**gkap1 (G kinase-anchoring protein 1), Danio rerio**

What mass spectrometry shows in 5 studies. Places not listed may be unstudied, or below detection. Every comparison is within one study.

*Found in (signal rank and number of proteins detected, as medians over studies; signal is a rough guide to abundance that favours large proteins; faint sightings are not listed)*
- embryo | #1100 of 5700 (2 studies, 750 to 1400)
- larval trunk | #1500 of 5700 (1 study)
- PAC2 cells | #2400 of 6400 (1 study)
- liver | #3500 of 5200 (1 study)